# Burkholderia cenocepacia BCAS0773 – Exported protein

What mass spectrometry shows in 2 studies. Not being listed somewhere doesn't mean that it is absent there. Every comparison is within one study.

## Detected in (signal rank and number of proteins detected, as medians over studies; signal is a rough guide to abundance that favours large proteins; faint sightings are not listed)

• cultured cells — rank 400 of 2200 (2 studies, 99 to 710)

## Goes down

• Burkholderia cenocepacia K56-2 whole cells grown in LB; pglL deletion vs wild type: 1.5x (n=5)
• Burkholderia cenocepacia K56-2 whole cells grown in LB; OGC deletion vs wild type: 2x (n=5)
• Burkholderia cenocepacia K56-2 whole cells grown in LB; pglL and OGC double deletion vs wild type: 1.7x (n=5)